== XP_003127605.2 (6-phosphogluconate dehydrogenase, decarboxylating) in Sus scrofa ==

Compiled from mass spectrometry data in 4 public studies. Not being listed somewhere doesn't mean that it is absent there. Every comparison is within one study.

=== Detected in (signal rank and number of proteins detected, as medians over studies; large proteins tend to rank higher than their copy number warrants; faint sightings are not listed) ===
• muscle satellite cells — no. 260 of 2700 (1 study)
• maxillary alveolar bone — no. 270 of 430 (1 study)
• skeletal muscle — no. 650 of 2100 (1 study)
• heart — no. 1000 of 1700 (1 study)
• skeletal muscle (thigh) — no. 1100 of 1700 (1 study)
• skeletal muscle (upper arm) — no. 1100 of 1600 (1 study)

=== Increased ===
• satellite cells isolated from skeletal muscle of 3-day-old pigs and expanded in culture; differentiated vs proliferating, DMD: 2.1× (n=4)